HMGB2 High mobility group B protein 2 in Arabidopsis thaliana

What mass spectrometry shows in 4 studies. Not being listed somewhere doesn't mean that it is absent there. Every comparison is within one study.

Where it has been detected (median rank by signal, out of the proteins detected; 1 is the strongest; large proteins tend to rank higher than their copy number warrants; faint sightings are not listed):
- seed [no. 410 of 1400 (1 study)]
- whole plant [no. 4700 of 8500 (2 studies, 3900 to 5500)]

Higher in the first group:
- seeds of Arabidopsis thaliana Col-0; 72 h vs 48 h after imbibition: 2× (n=3)

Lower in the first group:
- Arabidopsis thaliana Col-0 plants; carbon starvation vs control with carbon: 3× (n=4)
- Arabidopsis thaliana Col-0 plants; nitrogen starvation vs control with nitrogen: 1.9× (n=4)
- Arabidopsis thaliana plants; nitrogen starvation vs control with nitrogen, in atg5 knockout: 1.9× (n=4)
- Arabidopsis thaliana plants; nitrogen starvation vs control with nitrogen, in atg7 knockout: 2× (n=4)
- Arabidopsis thaliana plants; nitrogen starvation vs control with nitrogen, in atg8 nine-gene mutant: 2.3× (n=4)

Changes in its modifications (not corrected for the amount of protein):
- K71 ubiquitination (K-ε-GG) (O49596): 10-day-old Arabidopsis thaliana seedlings; dexamethasone (10 µM, 6 h, VND7 induction) vs mock, in VND7-VP16-GR line: 1.7× higher (n=4)